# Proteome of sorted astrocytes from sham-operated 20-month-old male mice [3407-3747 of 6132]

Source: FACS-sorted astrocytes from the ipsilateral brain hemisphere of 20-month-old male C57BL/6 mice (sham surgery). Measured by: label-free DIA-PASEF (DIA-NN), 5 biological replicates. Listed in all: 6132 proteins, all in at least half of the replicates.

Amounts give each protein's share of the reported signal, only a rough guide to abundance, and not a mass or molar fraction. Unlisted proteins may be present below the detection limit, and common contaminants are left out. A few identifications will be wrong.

rank	gene_name	protein	abundance (ppm)	seen_in
3407	Ptpn12	Tyrosine-protein phosphatase non-receptor type 12	30	5/5
3408	Rab11fip4	Rab11 family-interacting protein 4	30	5/5
3409	Dhrs7b	Dehydrogenase/reductase SDR family member 7B	30	5/5
3410	Cdc40	Pre-mRNA-processing factor 17	30	4/5
3411	Bcl2l1	Bcl-2-like protein 1	30	5/5
3412	Atp13a1	Endoplasmic reticulum transmembrane helix translocase	30	5/5
3413	Araf	Serine/threonine-protein kinase A-Raf	30	5/5
3414	Med29	Mediator of RNA polymerase II transcription subunit 29	30	4/5
3415	Cdk5rap2	CDK5 regulatory subunit-associated protein 2	30	5/5
3416	Igsf1	Immunoglobulin superfamily member 1	30	5/5
3417	Esyt2	Extended synaptotagmin-2	30	5/5
3418	Eif2s2	Eukaryotic translation initiation factor 2 subunit 2	30	5/5
3419	Sppl2a	Signal peptide peptidase-like 2A	30	5/5
3420	Afdn	Afadin	30	5/5
3421	Cetn3	Centrin-3	30	5/5
3422	Cdk5rap3	CDK5 regulatory subunit-associated protein 3	30	5/5
3423	Itfg1	T-cell immunomodulatory protein	30	5/5
3424	Tsc22d3	TSC22 domain family protein 3	30	5/5
3425	Wnk2	Serine/threonine-protein kinase WNK2	30	5/5
3426	Adcyap1r1	Pituitary adenylate cyclase-activating polypeptide type I receptor	30	5/5
3427	Fam91a1	Protein FAM91A1	30	4/5
3428	Ctbs	Di-N-acetylchitobiase	30	5/5
3429	S100a4	Protein S100-A4	30	5/5
3430	Vamp5	Vesicle-associated membrane protein 5	30	5/5
3431	Gtpbp4	GTP-binding protein 4	29	5/5
3432	Ubac2	Ubiquitin-associated domain-containing protein 2	29	5/5
3433	Polb	DNA polymerase beta	29	5/5
3434	Scamp3	Secretory carrier-associated membrane protein 3	29	4/5
3435	Ap3d1	AP-3 complex subunit delta-1	29	5/5
3436	Ppp2r5e	Serine/threonine-protein phosphatase 2A 56 kDa regulatory subunit epsilon isoform	29	5/5
3437	Ptp4a1	Protein tyrosine phosphatase type IVA 1	29	5/5
3438	Cfap418	Cilia- and flagella-associated protein 418	29	5/5
3439	Sco2	Protein SCO2 homolog, mitochondrial	29	5/5
3440	Naprt	Nicotinate phosphoribosyltransferase	29	4/5
3441	Ctnnbip1	Beta-catenin-interacting protein 1	29	5/5
3442	Tia1	Cytotoxic granule associated RNA binding protein TIA1	29	5/5
3443	Kras	GTPase KRas	29	5/5
3444	Paxbp1	PAX3- and PAX7-binding protein 1	29	5/5
3445	Pdzd11	PDZ domain-containing protein 11	29	5/5
3446	Lnpep	Leucyl-cystinyl aminopeptidase	29	5/5
3447	Map3k5	Mitogen-activated protein kinase kinase kinase 5	29	4/5
3448	Bmi1	Polycomb complex protein BMI-1	29	5/5
3449	Nat1	Arylamine N-acetyltransferase 1	29	4/5
3450	Fto	Alpha-ketoglutarate-dependent dioxygenase FTO	29	5/5
3451	Ddi2	Protein DDI1 homolog 2	29	4/5
3452	Rbl2	Retinoblastoma-like protein 2	29	5/5
3453	Stom	Stomatin	29	5/5
3454	Ric1	Guanine nucleotide exchange factor subunit RIC1	29	4/5
3455	Csk	Tyrosine-protein kinase CSK	29	4/5
3456	Ccdc124	Coiled-coil domain-containing protein 124	29	5/5
3457	Gnptab	N-acetylglucosamine-1-phosphotransferase subunits alpha/beta	29	5/5
3458	Rnf114	E3 ubiquitin-protein ligase RNF114	29	5/5
3459	Exoc4	Exocyst complex component 4	29	4/5
3460	Exosc10	Exosome complex component 10	29	5/5
3461	Med31	Mediator of RNA polymerase II transcription subunit 31	29	4/5
3462	Mtco1	Cytochrome c oxidase subunit 1	29	4/5
3463	Nup42	Nucleoporin NUP42	29	4/5
3464	Arhgap5	Rho GTPase-activating protein 5	29	5/5
3465	Cox20	Cytochrome c oxidase assembly protein COX20, mitochondrial	29	5/5
3466	Ppcs	Phosphopantothenate--cysteine ligase	29	5/5
3467	Mapk8ip3	C-Jun-amino-terminal kinase-interacting protein 3	29	5/5
3468	Lin52	Protein lin-52 homolog	29	4/5
3469	Cdc37l1	Hsp90 co-chaperone Cdc37-like 1	29	5/5
3470	Rlig1	RNA ligase 1	29	4/5
3471	Pard3	Partitioning defective 3 homolog	29	4/5
3472	Sqstm1	Sequestosome-1	29	4/5
3473	Ube2e1/Ube2e3/Ube2e2	Ubiquitin-conjugating enzyme E2 E1	29	5/5
3474	Sugp1	SURP and G-patch domain-containing protein 1	29	5/5
3475	Mtm1	Myotubularin	29	4/5
3476	Surf1	Surfeit locus protein 1	29	5/5
3477	Med18	Mediator of RNA polymerase II transcription subunit 18	29	4/5
3478	Reps1	RalBP1-associated Eps domain-containing protein 1	29	5/5
3479	Smc5	Structural maintenance of chromosomes protein 5	29	4/5
3480	Rab4a	Ras-related protein Rab-4A	29	4/5
3481	Bag5	BAG family molecular chaperone regulator 5	29	4/5
3482	Rbm5	RNA-binding protein 5	29	5/5
3483	Glrx2	Glutaredoxin-2, mitochondrial	29	4/5
3484	Gusb	Beta-glucuronidase	29	4/5
3485	Unc119b	Protein unc-119 homolog B	29	5/5
3486	Mib1	E3 ubiquitin-protein ligase MIB1	29	5/5
3487	Ubr3	E3 ubiquitin-protein ligase UBR3	29	3/5
3488	Vps36	Vacuolar protein-sorting-associated protein 36	29	5/5
3489	Uprt	Uracil phosphoribosyltransferase homolog	29	5/5
3490	Wipi1	WD repeat domain phosphoinositide-interacting protein 1	29	4/5
3491	Dnttip2	Deoxynucleotidyltransferase terminal-interacting protein 2	29	5/5
3492	Nek9	Serine/threonine-protein kinase Nek9	29	5/5
3493	Smndc1	Survival of motor neuron-related-splicing factor 30	29	4/5
3494	Dtd2	D-aminoacyl-tRNA deacylase 2	29	5/5
3495	Ces2e	Pyrethroid hydrolase Ces2e	29	3/5
3496	Oxa1l	Mitochondrial inner membrane protein OXA1L	29	4/5
3497	Exosc9	Exosome complex component RRP45	29	4/5
3498	Dhrs11	Dehydrogenase/reductase SDR family member 11	29	5/5
3499	Exoc8	Exocyst complex component 8	29	5/5
3500	Psmf1	Proteasome inhibitor PI31 subunit	29	5/5
3501	Fndc3a	Fibronectin type-III domain-containing protein 3A	29	5/5
3502	Saal1	Protein SAAL1	29	5/5
3503	Patz1	POZ (BTB) and AT hook-containing zinc finger 1	28	5/5
3504	Nrf1	Nuclear respiratory factor 1	28	5/5
3505	Taf12	Transcription initiation factor TFIID subunit 12	28	5/5
3506	Trim9	E3 ubiquitin-protein ligase TRIM9	28	5/5
3507	Supv3l1	ATP-dependent RNA helicase SUPV3L1, mitochondrial	28	4/5
3508	Rps24	Small ribosomal subunit protein eS24	28	5/5
3509	Bmal1	Basic helix-loop-helix ARNT-like protein 1	28	4/5
3510	Atg4b	Cysteine protease ATG4B	28	5/5
3511	Zcchc8	Zinc finger CCHC domain-containing protein 8	28	5/5
3512	Sec63	Translocation protein SEC63 homolog	28	5/5
3513	Creg1	Protein CREG1	28	5/5
3514	Ptpn1	Tyrosine-protein phosphatase non-receptor type 1	28	5/5
3515	Gnptg	N-acetylglucosamine-1-phosphotransferase subunit gamma	28	4/5
3516	Cab39	Calcium-binding protein 39	28	5/5
3517	Tsr2	Pre-rRNA-processing protein TSR2 homolog	28	5/5
3518	Dclk1	Serine/threonine-protein kinase DCLK1	28	4/5
3519	Acot8	Acyl-coenzyme A thioesterase 8	28	4/5
3520	Nxn	Nucleoredoxin	28	5/5
3521	Rsl1d1	Ribosomal L1 domain-containing protein 1	28	4/5
3522	Impa2	Inositol monophosphatase 2	28	4/5
3523	Rhot2	Mitochondrial Rho GTPase 2	28	4/5
3524	Tmco3	Transmembrane and coiled-coil domain-containing protein 3	28	5/5
3525	Bicd2	Protein bicaudal D homolog 2	28	5/5
3526	Nek7	Serine/threonine-protein kinase Nek7	28	5/5
3527	Bax	Apoptosis regulator BAX	28	5/5
3528	Kdm1a	Lysine-specific histone demethylase 1A	28	5/5
3529	Csl	Citrate synthase	28	4/5
3530	Zc3h7b	Zinc finger CCCH type containing 7B	28	5/5
3531	Hoga1	4-hydroxy-2-oxoglutarate aldolase, mitochondrial	28	4/5
3532	QNG1	Queuosine 5'-phosphate N-glycosylase/hydrolase	28	5/5
3533	Npl	N-acetylneuraminate lyase	28	4/5
3534	Lama5	Laminin subunit alpha-5	28	5/5
3535	Tusc3	Dolichyl-diphosphooligosaccharide--protein glycosyltransferase subunit TUSC3	28	4/5
3536	Armc10	Armadillo repeat-containing protein 10	28	4/5
3537	Rpgrip1l	Protein fantom	28	5/5
3538	Dip2a	Disco-interacting protein 2 homolog A	28	5/5
3539	Sfr1	Swi5-dependent recombination DNA repair protein 1 homolog	28	5/5
3540	Pbld1	Phenazine biosynthesis-like domain-containing protein 1	28	3/5
3541	H1f10	H1 histone family, member X	28	5/5
3542	Gmppa	Mannose-1-phosphate guanylyltransferase regulatory subunit alpha	28	4/5
3543	Nab1	NGFI-A-binding protein 1	28	5/5
3544	Zcchc24	Zinc finger CCHC domain-containing protein 24	28	5/5
3545	Pxn	Paxillin	28	5/5
3546	Amacr	Alpha-methylacyl-CoA racemase	28	4/5
3547	Dpysl5	Dihydropyrimidinase-related protein 5	28	5/5
3548	Sec24b	SEC24 homolog B, COPII coat complex component	28	5/5
3549	Abhd16a	Phosphatidylserine lipase ABHD16A	28	5/5
3550	Gbp2	Guanylate-binding protein 2	28	5/5
3551	Eif5b	Eukaryotic translation initiation factor 5B	28	5/5
3552	Acap2	Arf-GAP with coiled-coil, ANK repeat and PH domain-containing protein 2	28	5/5
3553	Arln	Sarcoplasmic/endoplasmic reticulum calcium ATPase regulator ARLN	28	5/5
3554	Gtf2f1	General transcription factor IIF subunit 1	28	4/5
3555	Yipf3	Protein YIPF3	28	5/5
3556	Mertk	Tyrosine-protein kinase Mer	28	5/5
3557	Ctr9	RNA polymerase-associated protein CTR9 homolog	28	5/5
3558	Nisch	Nischarin	28	5/5
3559	Fdft1	Squalene synthase	28	5/5
3560	D2hgdh	D-2-hydroxyglutarate dehydrogenase, mitochondrial	28	4/5
3561	Map1lc3a	Microtubule-associated protein 1 light chain 3 alpha	28	5/5
3562	Brms1l	Breast cancer metastasis-suppressor 1-like protein	28	5/5
3563	Ppdpf	Pancreatic progenitor cell differentiation and proliferation factor	28	4/5
3564	Stx1a	Syntaxin-1A	27	5/5
3565	Sumf1	Formylglycine-generating enzyme	27	4/5
3566	Anapc1	Anaphase-promoting complex subunit 1	27	5/5
3567	Rsrc2	Arginine/serine-rich coiled-coil protein 2	27	5/5
3568	Pnisr	Arginine/serine-rich protein PNISR	27	4/5
3569	Sms	Spermine synthase	27	5/5
3570	Tmcc3	Transmembrane and coiled-coil domain protein 3	27	5/5
3571	Prpsap2	Phosphoribosyl pyrophosphate synthase-associated protein 2	27	4/5
3572	Gpx7	Glutathione peroxidase 7	27	5/5
3573	Bnip1	Vesicle transport protein SEC20	27	5/5
3574	Ankrd46	Ankyrin repeat domain-containing protein 46	27	5/5
3575	Btd	Biotinidase	27	4/5
3576	Srpk2	SRSF protein kinase 2	27	5/5
3577	Ldhd	Probable D-lactate dehydrogenase, mitochondrial	27	4/5
3578	Pdlim2	PDZ and LIM domain protein 2	27	4/5
3579	Apoa2	Apolipoprotein A-II	27	3/5
3580	Mier1	Mesoderm induction early response protein 1	27	5/5
3581	Aldh1l2	Mitochondrial 10-formyltetrahydrofolate dehydrogenase	27	5/5
3582	Rrp1	Ribosomal RNA processing protein 1 homolog A	27	5/5
3583	Rap2a	Ras-related protein Rap-2a	27	5/5
3584	Nfyb	Nuclear transcription factor Y subunit beta	27	4/5
3585	Ctcf	Transcriptional repressor CTCF	27	5/5
3586	Edc4	Enhancer of mRNA-decapping protein 4	27	5/5
3587	Tnip1	TNFAIP3-interacting protein 1	27	4/5
3588	Gmppb	Mannose-1-phosphate guanylyltransferase catalytic subunit beta	27	4/5
3589	S1pr1	Sphingosine 1-phosphate receptor 1	27	4/5
3590	Bak1	Bcl-2 homologous antagonist/killer	27	4/5
3591	Csrp2	Cysteine and glycine-rich protein 2	27	4/5
3592	Nup188	Nucleoporin NUP188	27	5/5
3593	Mrpl57	Large ribosomal subunit protein mL63	27	4/5
3594	Ttc17	Tetratricopeptide repeat protein 17	27	4/5
3595	Spa17	Sperm surface protein Sp17	27	5/5
3596	Fbxo6	F-box only protein 6	27	5/5
3597	Denr	Density-regulated protein	27	5/5
3598	Gfus	GDP-L-fucose synthase	27	4/5
3599	Cdkn2aipnl	CDKN2AIP N-terminal-like protein	27	5/5
3600	Pcif1	mRNA (2'-O-methyladenosine-N(6)-)-methyltransferase	27	5/5
3601	Prrc2a	Protein PRRC2A	27	5/5
3602	Iqsec1	IQ motif and SEC7 domain-containing protein 1	27	4/5
3603	Rela	Transcription factor p65	27	5/5
3604	Serhl	Serine hydrolase-like protein	27	5/5
3605	Zfp37	Zinc finger protein 37	27	5/5
3606	Gpkow	G-patch domain and KOW motifs-containing protein	27	5/5
3607	Pitpnm2	Membrane-associated phosphatidylinositol transfer protein 2	27	5/5
3608	Fbxo22	F-box only protein 22	27	4/5
3609	Sec23b	Protein transport protein Sec23B	27	5/5
3610	Rpap3	RNA polymerase II-associated protein 3	27	5/5
3611	Rpp30	Ribonuclease P protein subunit p30	27	5/5
3612	Secisbp2l	Selenocysteine insertion sequence-binding protein 2-like	27	3/5
3613	Prrt2	Proline-rich transmembrane protein 2	27	5/5
3614	Cavin2	Caveolae-associated protein 2	27	5/5
3615	Dcxr	L-xylulose reductase	27	5/5
3616	Pklr	Pyruvate kinase PKLR	27	3/5
3617	Mepce	7SK snRNA methylphosphate capping enzyme	27	4/5
3618	Gmpr	GMP reductase 1	27	5/5
3619	Tuft1	Tuftelin	27	5/5
3620	Dock4	Dedicator of cytokinesis protein 4	27	5/5
3621	Map6	Microtubule-associated protein 6	27	5/5
3622	Isyna1	Inositol-3-phosphate synthase 1	27	5/5
3623	Ift56	Intraflagellar transport protein 56	27	4/5
3624	Pepd	Xaa-Pro dipeptidase	27	5/5
3625	Arih1	E3 ubiquitin-protein ligase ARIH1	27	5/5
3626	Erlec1	Endoplasmic reticulum lectin 1	27	5/5
3627	Pld2	Phospholipase D2	27	5/5
3628	Tm7sf2	Delta(14)-sterol reductase TM7SF2	27	5/5
3629	Gpatch8	G patch domain-containing protein 8	27	5/5
3630	Nr1d1	Nuclear receptor subfamily 1 group D member 1	27	4/5
3631	Slc23a2	Solute carrier family 23 member 2	27	5/5
3632	Exosc7	Exosome complex exonuclease RRP42	27	4/5
3633	Tead1	Transcriptional enhancer factor TEF-1	27	5/5
3634	Rap2c	Ras-related protein Rap-2c	27	5/5
3635	Clip2	CAP-Gly domain-containing linker protein 2	27	4/5
3636	Nipa1	Magnesium transporter NIPA1	27	5/5
3637	Dnaja3	DnaJ homolog subfamily A member 3, mitochondrial	27	5/5
3638	Znf148	Zinc finger protein 148	26	5/5
3639	Crtc3	CREB-regulated transcription coactivator 3	26	5/5
3640	Ift74	Intraflagellar transport protein 74 homolog	26	5/5
3641	Dars2	Aspartate--tRNA ligase, mitochondrial	26	4/5
3642	Chmp5	Charged multivesicular body protein 5	26	5/5
3643	Mvk	Mevalonate kinase	26	5/5
3644	Med20	Mediator of RNA polymerase II transcription subunit 20	26	5/5
3645	Arhgap17	Rho GTPase-activating protein 17	26	5/5
3646	Cnpy4	Protein canopy homolog 4	26	4/5
3647	Prpsap1	Phosphoribosyl pyrophosphate synthase-associated protein 1	26	5/5
3648	Mttp	Microsomal triglyceride transfer protein large subunit	26	4/5
3649	Syngr3	Synaptogyrin-3	26	4/5
3650	Phrf1	PHD and RING finger domain-containing protein 1	26	5/5
3651	Lig3	DNA ligase 3	26	4/5
3652	Nedd4l	E3 ubiquitin-protein ligase NEDD4-like	26	4/5
3653	Ccnk	Cyclin-K	26	5/5
3654	Exosc6	Exosome complex component MTR3	26	4/5
3655	Phf6	PHD finger protein 6	26	5/5
3656	Stx5	Syntaxin-5	26	4/5
3657	Mif4gd	MIF4G domain-containing protein	26	4/5
3658	Tnpo3	Transportin-3	26	5/5
3659	Rpe	Ribulose-phosphate 3-epimerase	26	4/5
3660	Pi4ka	Phosphatidylinositol 4-kinase alpha	26	4/5
3661	Rpl37a	Large ribosomal subunit protein eL43	26	5/5
3662	Larp4	La-related protein 4	26	5/5
3663	Slain1	SLAIN motif-containing protein 1	26	4/5
3664	Adissp	Adipose-secreted signaling protein	26	5/5
3665	Tbc1d9b	TBC1 domain family member 9B	26	5/5
3666	Ncor1	Nuclear receptor corepressor 1	26	5/5
3667	Lyrm2	LYR motif-containing protein 2	26	4/5
3668	Men1	Menin	26	4/5
3669	Rasa3	Ras GTPase-activating protein 3	26	5/5
3670	Tagln	Transgelin	26	5/5
3671	Ttc4	Tetratricopeptide repeat protein 4	26	5/5
3672	Lysmd2	LysM and putative peptidoglycan-binding domain-containing protein 2	26	4/5
3673	Nt5c1a	Cytosolic 5'-nucleotidase 1A	26	5/5
3674	Foxk2	Forkhead box protein K2	26	4/5
3675	Cd200	OX-2 membrane glycoprotein	26	5/5
3676	Rap1a	Ras-related protein Rap-1A	26	4/5
3677	Pctp	Phosphatidylcholine transfer protein	26	4/5
3678	Pten	Phosphatidylinositol 3,4,5-trisphosphate 3-phosphatase and dual-specificity protein phosphatase PTEN	26	5/5
3679	Xab2	Pre-mRNA-splicing factor SYF1	26	5/5
3680	Lrba	Lipopolysaccharide-responsive and beige-like anchor protein	26	5/5
3681	Sfn	14-3-3 protein sigma	26	5/5
3682	Cep170b	Centrosomal protein of 170 kDa protein B	26	4/5
3683	Nat8	N-acetyltransferase 8	26	5/5
3684	Mettl9	Protein-L-histidine N-pros-methyltransferase	26	4/5
3685	Pex11b	Peroxisomal membrane protein 11B	26	4/5
3686	Ncbp3	Nuclear cap-binding protein subunit 3	26	4/5
3687	Pcp4	Calmodulin regulator protein PCP4	26	5/5
3688	Rcor1	REST corepressor 1	26	4/5
3689	Vps4b	Vacuolar protein sorting-associated protein 4B	26	5/5
3690	Nat8f3	N-acetyltransferase family 8 member 3	26	4/5
3691	Fuca1	Tissue alpha-L-fucosidase	26	4/5
3692	Npas3	Neuronal PAS domain-containing protein 3	26	5/5
3693	Mylk	Myosin light chain kinase, smooth muscle	26	5/5
3694	Phlpp1	PH domain leucine-rich repeat-containing protein phosphatase 1	26	5/5
3695	Ubfd1	Ubiquitin domain-containing protein UBFD1	26	4/5
3696	Usp47	Ubiquitin carboxyl-terminal hydrolase 47	26	5/5
3697	Ctsh	Pro-cathepsin H	26	4/5
3698	Fcgrt	IgG receptor FcRn large subunit p51	26	5/5
3699	Pcmtd1	Protein-L-isoaspartate O-methyltransferase domain-containing protein 1	26	5/5
3700	Eipr1	EARP and GARP complex-interacting protein 1	26	5/5
3701	Lgals9	Galectin-9	26	4/5
3702	Cryl1	Lambda-crystallin homolog	26	5/5
3703	Tubgcp2	Gamma-tubulin complex component 2	26	4/5
3704	Irf2bp1	Interferon regulatory factor 2-binding protein 1	26	5/5
3705	Calcoco1	Calcium-binding and coiled-coil domain-containing protein 1	26	5/5
3706	Emx2	Homeobox protein EMX2	26	4/5
3707	Tox4	TOX high mobility group box family member 4	26	5/5
3708	Smarca4	SWI/SNF-related matrix-associated actin-dependent regulator of chromatin subfamily A member 4	26	4/5
3709	Myh11	Myosin-11	26	5/5
3710	Glt8d1	Glycosyltransferase 8 domain-containing protein 1	26	5/5
3711	Eif2s3y	Eukaryotic translation initiation factor 2 subunit 3, Y-linked	26	5/5
3712	Galns	N-acetylgalactosamine-6-sulfatase	26	5/5
3713	Pds5a	Sister chromatid cohesion protein PDS5 homolog A	26	5/5
3714	Rbx1	E3 ubiquitin-protein ligase RBX1	26	5/5
3715	Tomm6	Mitochondrial import receptor subunit TOM6 homolog	26	3/5
3716	Cpne6	Copine-6	26	5/5
3717	Plod1	Procollagen-lysine,2-oxoglutarate 5-dioxygenase 1	26	5/5
3718	Ctss	Cathepsin S	26	4/5
3719	Zmym4	Zinc finger MYM-type protein 4	26	5/5
3720	Luc7l	Putative RNA-binding protein Luc7-like 1	26	5/5
3721	Pum1	Pumilio homolog 1	25	5/5
3722	Cyp4f15	Cyp4f15 protein	25	5/5
3723	Wdr77	Methylosome protein WDR77	25	5/5
3724	Dmap1	DNA methyltransferase 1-associated protein 1	25	5/5
3725	Ctc1	CST complex subunit CTC1	25	4/5
3726	Camkk2	Calcium/calmodulin-dependent protein kinase kinase 2	25	3/5
3727	Elp1	Elongator complex protein 1	25	5/5
3728	Rab30	Ras-related protein Rab-30	25	5/5
3729	Eppk1	Epiplakin	25	4/5
3730	Gtf2a1	Transcription initiation factor IIA subunit 1	25	5/5
3731	Anapc4	Anaphase-promoting complex subunit 4	25	5/5
3732	Trmt2a	tRNA (uracil-5-)-methyltransferase homolog A	25	4/5
3733	Tmem47	Transmembrane protein 47	25	5/5
3734	Fnbp4	Formin-binding protein 4	25	5/5
3735	Kct2	Keratinocyte-associated transmembrane protein 2	25	5/5
3736	Lrrc57	Leucine-rich repeat-containing protein 57	25	4/5
3737	Ablim2	Actin-binding LIM protein 2	25	4/5
3738	Scrib	Protein scribble homolog	25	5/5
3739	Abcb10	ATP-binding cassette sub-family B member 10, mitochondrial	25	5/5
3740	Nudt10/Nudt11	Diphosphoinositol polyphosphate phosphohydrolase 3-alpha	25	5/5
3741	Wipi2	WD repeat domain phosphoinositide-interacting protein 2	25	5/5
3742	Eef1akmt2	EEF1A lysine methyltransferase 2	25	5/5
3743	Mogs	Mannosyl-oligosaccharide glucosidase	25	4/5
3744	Tecpr1	Tectonin beta-propeller repeat-containing protein 1	25	5/5
3745	Lmf1	Lipase maturation factor 1	25	4/5
3746	Mrpl55	Large ribosomal subunit protein mL55	25	4/5
3747	Ap3b1	AP-3 complex subunit beta-1	25	5/5